**Glycine max STI1 domain-containing protein (LOC100816776) [I1LGM2]**

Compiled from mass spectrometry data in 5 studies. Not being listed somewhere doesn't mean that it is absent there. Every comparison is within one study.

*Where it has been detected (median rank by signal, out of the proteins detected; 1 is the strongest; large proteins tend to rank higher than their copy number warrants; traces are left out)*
- seed	no. 580 of 3500 (1 study)
- root	no. 1500 of 5500 (1 study)
- radicle	no. 1200 of 3100 (1 study)
- alternative protein food	no. 2000 of 4300 (1 study)
- leaf	no. 3600 of 7200 (1 study)